## Homo sapiens UTP23 (rRNA-processing protein UTP23 homolog)

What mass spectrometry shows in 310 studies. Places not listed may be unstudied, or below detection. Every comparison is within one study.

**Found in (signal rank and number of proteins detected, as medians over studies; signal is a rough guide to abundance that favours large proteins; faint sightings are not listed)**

* RKO cells  no. 2200 of 7000 (5 studies, 950 to 4100)
* SCaBER cells  no. 1900 of 5400 (1 study)
* JJN-3 cells  no. 2500 of 8400 (1 study)
* NCI-H1568 cells  no. 2300 of 7200 (1 study)
* 293T cells  no. 2400 of 7600 (1 study)
* 293T cells (Homo sapiens with Severe acute respiratory syndrome coronavirus 2)  no. 2400 of 7600 (1 study)
* DAOY cells  no. 2300 of 7000 (1 study)
* Flp-In T-REx 293 cells  no. 2600 of 8300 (1 study)
* Huh7 cells (Homo sapiens with Severe acute respiratory syndrome coronavirus 2)  no. 2600 of 7600 (1 study)
* KYSE-270 cells  no. 2800 of 8300 (1 study)
* LP-1 cells  no. 2800 of 8100 (1 study)
* RC-K8 cells  no. 2800 of 7800 (1 study)
* KG-1 cells  no. 2500 of 6000 (1 study)
* CD4+CCR6+ T cells  no. 2300 of 5000 (1 study)
* naive T cells  no. 2500 of 5400 (1 study)
* iPSC-derived cardiomyocytes  no. 3100 of 8600 (2 studies, 1800 to 4400)
* HT-29 cells  no. 2900 of 7100 (6 studies, 770 to 5300)
* MV4-11 cells  no. 2800 of 6700 (4 studies, 1300 to 4900)
* PSN1 cells  no. 3200 of 8900 (1 study)
* SK-MEL-147 cells  no. 3100 of 8000 (1 study)
* SEM cells  no. 3100 of 8100 (1 study)
* SK-N-BE(2)-C cells  no. 2400 of 4700 (1 study)
* NCI-H660 cells  no. 3400 of 9500 (1 study)
* SK-BR-3 cells  no. 2700 of 5700 (2 studies, 2200 to 3200)
* NALM-6 cells  no. 3200 of 8100 (1 study)
* MCF7-TR cells  no. 2000 of 3100 (1 study)
* memory T cells  no. 2700 of 5500 (1 study)
* H441 cells  no. 3200 of 7700 (2 studies, 2700 to 3700)
* MOLM-13 cells  no. 3200 of 7600 (2 studies, 2800 to 3500)
* soleus muscle  no. 2800 of 5800 (1 study)
* KG-1a cells  no. 2900 of 6000 (1 study)
* KMS-34 cells  no. 2500 of 4700 (1 study)
* mesenchymal stem cells  no. 3100 of 6800 (1 study)
* HCT116 cells  no. 3100 of 6700 (16 studies, middle half 2700 to 3300)
* Kasumi-1 cells  no. 2500 of 4500 (2 studies, 1700 to 3300)
* MD55A3 cells  no. 3300 of 7700 (1 study)
* QBI-293 cells  no. 3200 of 7000 (1 study)
* BLM cells  no. 3300 of 7700 (1 study)
* OCI-AML3 cells  no. 2700 of 5200 (2 studies, 2100 to 3300)
* Hs 578T cells  no. 2900 of 5800 (1 study)
* LPS141 cells  no. 3600 of 8200 (1 study)
* JSQ-3 cells  no. 2200 of 3300 (1 study)
* SK-N-BE(2) cells  no. 3200 of 6600 (2 studies, 3100 to 3300)
* MEL202 R625G-DEG cells  no. 3500 of 7900 (1 study)
* KM12 cells  no. 2900 of 5500 (2 studies, 2700 to 3200)
* SIG-M5 cells  no. 3000 of 5800 (1 study)
* SK-MEL-2 cells  no. 3600 of 8000 (1 study)
* HEL cells  no. 3000 of 5500 (1 study)
* THP-1 cells (Homo sapiens with Semliki Forest virus)  no. 2800 of 4900 (1 study)
* SU.86.86 cells  no. 3600 of 7900 (1 study)
* HaCaT cells (Homo sapiens with Human alphaherpesvirus 1)  no. 3100 of 5800 (1 study)
* PLB-985 cells  no. 3100 of 5900 (1 study)
* H460 cells  no. 3300 of 6500 (1 study)
* OCI-AML2 cells  no. 3000 of 5200 (2 studies, 2700 to 3200)
* imBMEP-A cells  no. 2400 of 3500 (1 study)
* MCF-7 cells  no. 3500 of 7200 (13 studies, middle half 2800 to 3900)
* HaCaT cells  no. 3100 of 5800 (1 study)
* embryonic stem cells  no. 3900 of 9000 (3 studies, 2900 to 4400)
* A375 cells  no. 3400 of 6800 (5 studies, 2200 to 4300)
* ME-1 cells  no. 3200 of 5800 (1 study)
* A549-ACE2 cells  no. 3300 of 6300 (1 study)
* U2OS cells  no. 3700 of 7600 (7 studies, 3000 to 5600)
* CD4+ T cells  no. 3700 of 7700 (2 studies, 2800 to 4600)
* RS4;11 cells  no. 3200 of 5800 (1 study)
* A549-ACE2 cells (Homo sapiens with Severe acute respiratory syndrome coronavirus 2)  no. 3400 of 6300 (1 study)
* Huh7 cells  no. 3700 of 7500 (4 studies, 2500 to 6300)
* JeKo-1 cells  no. 3200 of 5500 (1 study)
* renal proximal tubular epithelial cells (Homo sapiens with BK polyomavirus)  no. 3700 of 7500 (1 study)
* renal proximal tubular epithelial cells  no. 3700 of 7500 (1 study)
* THP-1 macrophages  no. 3200 of 5500 (3 studies, 2500 to 4200)
* AML cells  no. 3400 of 6200 (2 studies, 3300 to 3500)
* U937 cells  no. 3300 of 5800 (3 studies, 3300 to 4000)
* GAMG cells  no. 3500 of 6600 (1 study)
* PL-21 cells  no. 3300 of 5700 (1 study)
* pancreatic cancer cells  no. 3700 of 7000 (2 studies, 3600 to 3700)
* OCI-AML5 cells  no. 3300 of 5900 (1 study)
* KBM-7 cells  no. 3800 of 7500 (1 study)
* LS180 cells  no. 4600 of 11000 (1 study)
* HLE-B3 cells  no. 3000 of 4600 (1 study)
* MDA-MB-231-LM2 cells  no. 3300 of 5600 (1 study)
* SK-N-BE(2) cells (Homo sapiens with Human alphaherpesvirus 3)  no. 3300 of 5600 (1 study)
* SCC13 cells  no. 3000 of 4400 (1 study)
* SKM-1 cells  no. 3500 of 6000 (1 study)
* HAP1 cells  no. 3800 of 7000 (10 studies, middle half 3300 to 4200)
* BT-549 cells  no. 3900 of 7500 (1 study)
* HEL92.1.7 cells  no. 3500 of 5800 (1 study)
* Ramos cells  no. 3700 of 6600 (1 study)
* LNCaP cells  no. 4000 of 7600 (2 studies, 3000 to 4900)
* colorectal cancer organoids  no. 3600 of 6300 (2 studies, 3100 to 4100)
* leukemic stem/progenitor cells  no. 4000 of 7800 (1 study)
* T-REx-293 cells  no. 4300 of 8900 (1 study)
* HL-60 cells  no. 3500 of 5700 (1 study)
* SUM159PT cells  no. 3600 of 6000 (4 studies, 1900 to 3800)
* hTERT RPE-1 cells  no. 3900 of 7100 (1 study)
* 1321N1 cells  no. 4800 of 11000 (1 study)
* KCNR cells  no. 4300 of 8700 (1 study)
* N/TERT-1 keratinocytes  no. 3800 of 6900 (1 study)
* A549 cells (Homo sapiens with Influenza A virus)  no. 4300 of 8600 (3 studies, 3900 to 5900)
* A431 cells  no. 4200 of 8000 (2 studies, 3800 to 4500)
* embryoid bodies  no. 4600 of 9500 (1 study)
* OE33 cells  no. 3400 of 5500 (1 study)
* BE(2)-C cells  no. 4000 of 7400 (1 study)
* HEK293T cells  no. 4100 of 7500 (12 studies, middle half 3600 to 5300)
* cancer cell lines  no. 3900 of 6900 (2 studies, 3700 to 4100)
* TIG-3 cells  no. 3800 of 6700 (1 study)
* mobilized peripheral blood CD34+ cells  no. 4300 of 8300 (1 study)
* K562 cells  no. 4000 of 7100 (9 studies, middle half 3800 to 4000)
* prostate cancer organoids  no. 4000 of 7100 (1 study)
* EOL-1 cells  no. 3600 of 5900 (1 study)
* NIH:OVCAR-3 cells  no. 3300 of 4900 (1 study)
* melanoma  no. 4100 of 7300 (1 study)
* cultured cancer cells  no. 4300 of 8300 (1 study)
* T-ALL cells  no. 4100 of 7500 (1 study)
* HMC3 cells  no. 4300 of 8200 (1 study)
* LS1034 cells  no. 4300 of 7900 (1 study)
* BT-20 cells  no. 4300 of 8100 (1 study)
* HT-1080 cells  no. 4500 of 8500 (2 studies, 3500 to 5400)
* A549 cells  no. 4200 of 7400 (10 studies, middle half 3700 to 4800)
* NCI-H2030 cells  no. 4300 of 7900 (1 study)
* ES-2 cells  no. 3400 of 4800 (1 study)
* THP-1 cells  no. 3800 of 6100 (9 studies, middle half 3000 to 4000)
* urothelial cells  no. 4200 of 7500 (1 study)
* urothelial cells (Homo sapiens with BK polyomavirus)  no. 4200 of 7500 (1 study)
* Calu-3 cells  no. 4200 of 7400 (1 study)
* MDA-MB-231 cells  no. 3900 of 6400 (9 studies, middle half 3100 to 4000)
* gastric cancer cell lines  no. 4200 of 7500 (1 study)
* SH-SY5Y cells  no. 4500 of 8400 (7 studies, 2000 to 6400)
* pluripotent stem cells  no. 3700 of 5600 (1 study)
* neural progenitor cells  no. 4000 of 6700 (2 studies, 3600 to 4500)
* low-grade serous ovarian carcinoma cell lines  no. 3600 of 5500 (1 study)
* HEK293 cells  no. 4200 of 7200 (18 studies, middle half 3300 to 4800)
* T cells  no. 3600 of 5400 (1 study)
* MAST109 cells  no. 4600 of 8700 (1 study)
* induced pluripotent stem cells  no. 4400 of 7900 (5 studies, 3000 to 5400)
* NCI-H929 cells  no. 4600 of 8500 (1 study)
* KM12L4a cells  no. 3700 of 5600 (1 study)
* MM.1S cells  no. 4300 of 7600 (2 studies, 3400 to 5300)
* HEK293 Flp-In cells  no. 4600 of 8400 (1 study)
* T47D cells  no. 3700 of 5600 (1 study)
* MOLT-4 cells  no. 3900 of 6100 (1 study)
* SW480 cells  no. 4500 of 7900 (5 studies, 3000 to 5200)
* A673 cells  no. 4000 of 6300 (1 study)
* PEO1 cells  no. 4000 of 6300 (1 study)
* Mono-Mac-6 cells  no. 3900 of 6000 (1 study)
* Jurkat cells  no. 4400 of 7500 (9 studies, middle half 3300 to 4700)
* colon cancer cells  no. 4000 of 6100 (1 study)
* lymphoma cell lines  no. 4800 of 9100 (1 study)
* neurons  no. 3800 of 5800 (1 study)
* tumor  no. 4000 of 6200 (1 study)
* UT-7 cells  no. 3900 of 5900 (1 study)
* OVCAR-8 cells  no. 4100 of 6600 (1 study)
* peripheral blood leukemia cells  no. 3800 of 5500 (1 study)
* osteosarcoma cells  no. 4300 of 7100 (1 study)
* Panc 10.05 cells  no. 3800 of 5500 (1 study)
* OPM-2 cells  no. 4600 of 8100 (1 study)
* CD34+ hematopoietic stem/progenitor cells  no. 4300 of 7000 (1 study)
* MCF7 and T47D cells  no. 4400 of 7400 (1 study)
* foreskin fibroblasts  no. 4900 of 9000 (1 study)
* IMR-90 cells  no. 4500 of 7500 (1 study)
* MelJuSo cells  no. 4200 of 6700 (1 study)
* prostate cancer cells  no. 4700 of 8400 (2 studies, 4000 to 5500)
* HepG2 cells  no. 4600 of 7800 (9 studies, middle half 3900 to 5300)
* U-87 MG cells  no. 4600 of 7900 (2 studies, 4200 to 5000)
* PANC-1 cells  no. 4700 of 8200 (2 studies, 4000 to 5400)
* LM2 cells  no. 4500 of 7400 (1 study)
* blastocyst  no. 4000 of 5800 (1 study)
* PC-3 cells  no. 4600 of 7500 (4 studies, 3300 to 5000)
* THP-1 macrophages (Homo sapiens with Vaccinia virus)  no. 4500 of 7200 (1 study)
* MCF10A cells  no. 4200 of 6300 (3 studies, 3200 to 4400)
* ML-2 cells  no. 4100 of 5800 (1 study)
* OCI-Ly1 cells  no. 4700 of 7900 (1 study)
* LS174T cells  no. 4100 of 6000 (1 study)
* 1BR3-hTERT cells  no. 4600 of 7400 (1 study)
* Calu-3 cells (Homo sapiens with Severe acute respiratory syndrome coronavirus 2)  no. 4600 of 7400 (1 study)
* telencephalic organoids  no. 4100 of 5900 (1 study)
* AsPC-1 cells  no. 4400 of 6700 (1 study)
* A2780 cells  no. 4700 of 7600 (2 studies, 4100 to 5300)
* MEG-01 cells  no. 4600 of 7300 (2 studies, 4300 to 4900)
* HFFF-TERT fibroblasts (Homo sapiens with Vaccinia virus)  no. 4600 of 7200 (1 study)
* SW620 cells  no. 4400 of 6800 (3 studies, 4300 to 4500)
* giant cell tumor of bone cells  no. 4500 of 7000 (1 study)
* KM12SM cells  no. 4500 of 6700 (1 study)
* metastatic pancreatic ductal adenocarcinoma tumor  no. 4600 of 7000 (1 study)
* KM12C cells  no. 4600 of 6800 (1 study)
* DLD-1 cells  no. 5400 of 9300 (2 studies, 5200 to 5600)
* peripheral blood mononuclear cells  no. 4600 of 6600 (1 study)
* MDA-MB-468 cells  no. 5300 of 8800 (2 studies, 4100 to 6500)
* bone marrow mesenchymal stem cells  no. 4800 of 7100 (1 study)
* HMy2.C1R cells  no. 5000 of 7700 (1 study)
* D283 Med cells  no. 5600 of 9600 (1 study)
* Flp-In 293 cells  no. 5000 of 7700 (1 study)
* liver sinusoidal endothelial cells  no. 4800 of 6800 (1 study)
* Caco-2 cells (Homo sapiens with Severe acute respiratory syndrome coronavirus 2)  no. 5000 of 7400 (1 study)
* WM239A cells  no. 4900 of 7200 (1 study)
* SK-MEL-28 cells  no. 6100 of 11000 (1 study)
* Caco-2 cells  no. 5000 of 7400 (1 study)
* BT-474 cells  no. 5100 of 7700 (2 studies, 3700 to 6600)
* EBC-1 cells  no. 4900 of 7100 (1 study)
* SNU-C5 cells (Homo sapiens with Escherichia coli)  no. 5600 of 9100 (1 study)
* OVCAR-3 cells  no. 5500 of 8700 (2 studies, 5100 to 5900)
* NCI-H1975 cells  no. 5300 of 7900 (1 study)
* ARPE-19 cells  no. 5400 of 8300 (1 study)
* ovarian tumor  no. 5200 of 7700 (2 studies, 4400 to 6000)
* valve interstitial cells  no. 5200 of 7600 (1 study)
* SNU-C5 cells  no. 5400 of 8000 (1 study)
* Merkel cell carcinoma xenograft tumor (Homo sapiens with Mus musculus)  no. 6200 of 11000 (1 study)
* SW1463 cells  no. 5600 of 8600 (1 study)
* trophectoderm-like cells  no. 5700 of 8600 (1 study)
* MIA PaCa-2 cells  no. 5700 of 8600 (1 study)
* TT cells  no. 5500 of 8100 (1 study)
* Mast97 cells  no. 5800 of 8700 (1 study)
* kidney tubular epithelial cells  no. 6200 of 9200 (1 study)

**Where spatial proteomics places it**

* nucleus  U2OS cells, NCI-H727 cells, Flp-In 293 cells, THP-1 cells

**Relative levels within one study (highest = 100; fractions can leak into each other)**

* HCC1954 cells 100, SK-BR-3 cells 93, MCF7 cells 62, LCC2 cells 61, down to HCC70 cells 44
* HCC2157 cells 100, HCC1599 cells 85, BT-549 cells 52, HCC1937 cells 48, down to MDA-MB-453 cells 32
* RKO cells 100, HT-29 cells 82, induced pluripotent stem cells 31
* KG-1 cells 100, MOLM-13 cells 79, KG-1a cells 75, SIG-M5 cells 65, down to SD-1 cells 19
* ALL-PO cells 100, NALL-1 cells 91, MOLT-3 cells 81, 697 cells 81, down to PEER cells 45
* KYSE-270 cells 100, SU.86.86 cells 62, TT cells 18, COR-L24 cells 9
* induced pluripotent stem cells 100, iPSC-derived endothelial cells 22, HUVEC 8
* HCT116 cells 100, U2OS cells 60, HEK293T cells 47, RPE1 cells 22
* MCF7 cells 100, Jurkat cells 98, SK-MEL-147 cells 96, BLM cells 81, down to NCI-H1975 cells 28
* fractions of HEK293T cells: microsomes 100, REEP5-positive ER membrane vesicles 54, whole 28
* fractions of HEK293T cells: microsomes 100, whole 31, SEC61b-positive ER membrane vesicles 24

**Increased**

* migrasomes purified from human 786-O renal carcinoma cells | ITM2B knockdown vs control | 1.7× (n=3)
* human A1847 ovarian cancer cells | dBET6-resistant vs parental | 3.1× (n=4)
* human A1847 ovarian cancer cells | thalidomide-degrader-resistant vs parental | 1.7× (n=4)
* BRAF-inhibitor-resistant human A375R melanoma cells selected with PLX4032 | CR-1-31-B (10 nM, 36 h) vs DMSO | 1.8× (n=4)
* human BE(2)-C MYCN-amplified neuroblastoma cells | DPI vs untreated | 3.7× (n=3)
* laser-microdissected epithelial cells from human fallopian tube lesions and high-grade serous carcinoma | invasive carcinoma vs FOXJ1-negative epithelium | 1.9× (n=6)
* human HEK293 wild-type cells | hypoxia (1% O2, 1 week) vs normoxia (21% O2) | 1.6× (n=3)
* human HEK293T cells | cPDS vs untreated | 1.7× (n=5)
* human HT-29 colorectal adenocarcinoma cells | 50 µM mitragynine (24 h) vs DMSO vehicle | 1.5× (n=5)
* human induced pluripotent stem cells 201B7 vs human dermal fibroblasts HDF1388 in culture | iPSC 201B7 vs parental dermal fibroblasts | 2.6× (n=3)
* human K029A melanoma cells | chronic BRAF-inhibitor resistant vs parental, both DMSO-treated | 1.8× (n=3)
* human SW620 colorectal adenocarcinoma cells vs human SW480 colorectal adenocarcinoma cells | SW620 vs SW480 cells | 1.3× (n=3)

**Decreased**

* human 22Rv1 prostate cancer cells vs human RWPE-1 benign prostate epithelial cells | 22Rv1 prostate cancer cells vs benign RWPE-1 cells, both in MEM | 2× (n=3)
* human ASC/TERT1 adipose-derived mesenchymal stem cells carrying a control shRNA vector | osteogenic induction for 14 days vs growth medium (day 0), control shRNA cells | 2× (n=3)
* primary B cells isolated from human peripheral blood and cultured | EBV infection (4 days) vs uninfected | 1.4× (n=3)
* primary B cells isolated from human peripheral blood and cultured | EBV infection (7 days) vs uninfected | 1.6× (n=3)
* primary B cells isolated from human peripheral blood and cultured | EBV infection (14 days) vs uninfected | 1.8× (n=3)
* primary B cells isolated from human peripheral blood and cultured | EBV infection (28 days) vs uninfected | 1.8× (n=3)
* FACS-sorted erythroid cells from in vitro differentiation of human CD34+ hematopoietic stem and progenitor cells | orthochromatic stage vs polychromatophilic stage | 4.6× (n=4)
* human GSC456 glioblastoma stem cells | YRDC knockdown vs control knockdown, both in high threonine medium | 1.4× (n=4)
* human HCC827 lung adenocarcinoma cells | gefitinib-resistant HCC827/GR vs parental HCC827 | 1.6× (n=3)
* human HCCLM3 hepatocellular carcinoma cells | TGFB1 (10 ng/mL, 48 h) vs untreated | 1.6× (n=3)
* human iPSC-derived cells carrying doxycycline-inducible NGN2, cultured feeder-free | day 7 of neuronal induction vs undifferentiated iPSCs | 2.3× (n=3)
* human iPSC-derived cells carrying doxycycline-inducible NGN2, cultured feeder-free | day 14 of neuronal induction vs undifferentiated iPSCs | 1.8× (n=3)
* human iPSC-derived cardiomyocytes | day 60 vs day 5 of maturation, wild type | quantified only in WT day 5 (n=3)
* human iPSC-derived cardiomyocytes | day 60 vs day 5 of maturation, cTnC D65A mutant | quantified only in D65A day 5 (n=3)
* human iPSC-derived endothelial cells vs human induced pluripotent stem cells | iPSC-derived endothelial cells (day 21) vs undifferentiated iPSCs | 4.3× (n=3)
* human induced pluripotent stem cells differentiated into keratinocytes in culture | day 17 of differentiation vs day 0 | 1.9× (n=5)
* human KOLF2.1J iPSCs differentiated into neurons in culture | day 7 of neuronal differentiation vs undifferentiated iPSCs | 1.9× (n=5)
* human KOLF2.1J iPSCs differentiated into neurons in culture | day 10 of neuronal differentiation vs undifferentiated iPSCs | 3× (n=5)
* human KOLF2.1J iPSCs differentiated into neurons in culture | day 14 of neuronal differentiation vs undifferentiated iPSCs | 3.4× (n=5)
* human KOLF2.1J iPSCs differentiated into neurons in culture | day 21 of neuronal differentiation vs undifferentiated iPSCs | 3.4× (n=5)
* human KOLF2.1J iPSCs differentiated into neurons in culture | day 28 of neuronal differentiation vs undifferentiated iPSCs | 3.7× (n=5)
* human NGN3-inducible iPSC-derived neurons (NGN3m line) differentiated in culture | day 5 vs day 0 of doxycycline-induced NGN3 differentiation | 1.6× (n=3)
* immortalized human KM155C25 skeletal muscle satellite cells | differentiation day 3 (72 h) vs proliferating myoblasts (day -1) | 1.3× (n=3)
* immortalized human KM155C25 skeletal muscle satellite cells | differentiation day 4 (96 h) vs proliferating myoblasts (day -1) | 1.3× (n=3)
* human MCF10A cells | TGF-β1 (10 days) vs untreated | 1.4× (n=2)
* human MCF7 breast cancer cells | STARD7 shRNA knockdown vs control shRNA | 1.5× (n=3)
* human MDA-MB-231 breast cancer cells | palbociclib (7 days) vs DMSO, in serum-containing medium | 2.3× (n=2)
* human MDA-MB-231 breast cancer cells | palbociclib (7 days) vs DMSO, serum-free medium for the last 24 h | 2× (n=3)
* human NCI-H510 small cell lung cancer cells with doxycycline-inducible ONECUT2 | ONECUT2 induction with doxycycline vs uninduced | 1.7× (n=4)
* human high-grade serous ovarian cancer cells | MEK inhibitor (72 h) vs DMSO | quantified only in DMSO (n=3)
* human PANC-1 pancreatic cancer cells | RMC-7977 (168 h) vs DMSO | 1.9× (n=3)
* human PaTu-8902 pancreatic cancer cells | 5 uM brequinar (24 h) vs DMSO | 1.9× (n=3)
* human PaTu-8902 pancreatic cancer cells | 500 nM brequinar (7 days) vs DMSO | 2.2× (n=3)
* human PaTu-8902 pancreatic cancer cells | 5 uM brequinar (7 days) vs DMSO | 3.3× (n=3)
* human RD embryonal rhabdomyosarcoma cells | STAU1 knockdown vs control | 2.2× (n=3)
* human ReNcell neural stem cells differentiated into neurons | day 3 vs day 0 of neuronal induction, 2D culture | 1.6× (n=2)
* human ReNcell neural stem cells differentiated into neurons | day 8 vs day 0 of neuronal induction, 2D culture | 1.8× (n=2)
* human ReNcell neural stem cells differentiated into neurons | day 18 vs day 0 of neuronal induction, 2D culture | 1.6× (n=2)
* human ReNcell neural stem cells differentiated into neurons | day 8 vs day 0 of neuronal induction, 3D culture | 1.3× (n=2)
* intact dorsal forebrain-enriched telencephalic organoids grown from human H9 embryonic stem cells | day 90 vs day 60 | 1.3× (n=3)
* human U937 promonocytic cells | DON plus prostratin vs untreated | 1.4× (n=3)

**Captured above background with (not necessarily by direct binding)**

* anti-IGF2BP3 or control IgG immunoprecipitates from human HCT116 cells | anti-IGF2BP3 pull-down vs control IgG, DMSO vehicle | quantified only in IGF2BP3 DMSO (n=3)
* anti-IGF2BP3 or control IgG immunoprecipitates from human HCT116 cells | anti-IGF2BP3 pull-down vs control IgG, tunicamycin | quantified only in IGF2BP3 tunicamycin (n=3)
* anti-GFP pull-downs from human HCT116 cells | RPS3A-GFP pull-down vs untagged control | 3.8× (n=3)
* pull-downs with recombinant AMP-Rlig1 from lysates of human HEK293 Rlig1-knockout cells vs pull-downs with beads alone from lysates of human HEK293 Rlig1-knockout cells | AMP-Rlig1 pull-down vs bead control, unstressed cells | quantified only in AMP-Rlig1 (n=3)
* pull-downs with recombinant K57A-Rlig1 from lysates of human HEK293 Rlig1-knockout cells vs pull-downs with beads alone from lysates of human HEK293 Rlig1-knockout cells | K57A-Rlig1 pull-down vs bead control, unstressed cells | quantified only in K57A-Rlig1 (n=3)
* pull-downs with recombinant AMP-Rlig1 from lysates of human HEK293 Rlig1-knockout cells vs pull-downs with beads alone from lysates of human HEK293 Rlig1-knockout cells | AMP-Rlig1 pull-down vs bead control, menadione-treated cells | quantified only in AMP-Rlig1 (n=3)
* pull-downs with recombinant K57A-Rlig1 from lysates of human HEK293 Rlig1-knockout cells vs pull-downs with beads alone from lysates of human HEK293 Rlig1-knockout cells | K57A-Rlig1 pull-down vs bead control, menadione-treated cells | quantified only in K57A-Rlig1 (n=3)
* human 293T cells | organic solvent extraction followed by Ti4+-IMAC capture vs total cell lysate | 14× (n=3)
* anti-FLAG pull-downs from human HEK293T cells | Flag-YTHDC1 pull-down vs empty vector pull-down | 4.6× (n=3)

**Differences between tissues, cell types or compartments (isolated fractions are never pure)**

* Homo sapiens CD4+ T cells | nucleus vs cytosol, resting cells | 3.7× higher (n=3)
* Homo sapiens | foreskin fibroblasts vs H9 embryonic stem cells | 1.4× lower (n=3)
* Homo sapiens | foreskin fibroblasts vs HS980 embryonic stem cells | 1.4× lower (n=3)
* Homo sapiens foreskin fibroblasts | nuclear vs cytoplasmic fraction, mock-infected | quantified only in Nucleus mock (n=3)
* human HEK293T cells expressing cleavable epitope-tagged REEP5 | microsomes vs cell lysate | 2.9× higher (n=3)
* human HEK293T cells expressing cleavable epitope-tagged SEC61b | microsomes vs cell lysate | 2.8× higher (n=3)
* Homo sapiens | HT-29 cells vs iPSCs | 2.7× higher (n=3)
* Homo sapiens | HUVECs vs iPSCs | 8.9× lower (n=3)
* extracellular vesicles from conditioned medium of human Jurkat cells | 100,000 g pellet vs 10,000 g pellet | quantified only in 100K pellet (n=3)
* Homo sapiens | hSYN1::dTomato+ neurons vs SOX2::EGFP+ progenitors at day 60 | 1.5× lower (n=3)
* Homo sapiens | hSYN1::dTomato+ neurons vs SOX2::EGFP+ progenitors at day 90 | 1.4× lower (n=3)
* Homo sapiens | RKO cells vs iPSCs | 3.2× higher (n=3)

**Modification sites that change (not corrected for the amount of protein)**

* S220 phosphorylation (Q9BRU9): human BL-2 Burkitt lymphoma cells | 30 min anti-IgM stimulation vs unstimulated, both with DMSO solvent | 1.5× lower (n=2)